== Mus musculus Rhoj (Rho-related GTP-binding protein RhoJ) [Q9ER71] ==

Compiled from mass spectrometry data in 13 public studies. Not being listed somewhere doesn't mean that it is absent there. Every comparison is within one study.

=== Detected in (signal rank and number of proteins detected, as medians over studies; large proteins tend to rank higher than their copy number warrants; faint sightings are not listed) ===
- pericytes — rank 2000 of 5000 (1 study)
- embryonic fibroblasts — rank 3800 of 7600 (2 studies, 3100 to 4500)
- calvarial osteoblasts — rank 3300 of 4800 (1 study)
- visceral adipose tissue — rank 5300 of 8700 (1 study)
- subcutaneous adipose tissue — rank 5400 of 8700 (1 study)
- lung — rank 5300 of 7900 (3 studies, 4600 to 5500)

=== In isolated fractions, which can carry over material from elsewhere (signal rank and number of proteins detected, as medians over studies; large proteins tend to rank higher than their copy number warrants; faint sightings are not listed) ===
- Melan-A cells, extracellular vesicles — rank 130 of 830 (1 study)

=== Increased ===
- Compound 27 Elovl1 inhibitor (7 days) vs vehicle — membrane fraction of bone marrow cells from INR leukemic mice co-cultured with bone marrow endothelial cells — 1.6× (n=3)
- Stra8-Cre Rnu11 (U11 snRNA) knockout vs control — testes of postnatal day 14 mice — 1.9× (n=3)

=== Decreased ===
- DSS colitis day 80 vs healthy — decellularized extracellular matrix of colon from mice — 1.9× (n=5)
- day 3 vs day 0 of reprogramming, wild-type — mouse embryonic fibroblasts and early iPSC colonies during reprogramming with Yamanaka factors — 3.5× (n=3)
- day 3 vs day 0 of reprogramming, CYLD-deficient — mouse embryonic fibroblasts and early iPSC colonies during reprogramming with Yamanaka factors — 3.5× (n=3)

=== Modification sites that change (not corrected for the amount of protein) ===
- S9 phosphorylation (Q9ER71): HBSS starvation (1 h) vs fed DMEM, in ULK1-re-expressing cells — ULK1/ULK2 double knockout mouse embryonic fibroblasts — 3.1× lower (n=5)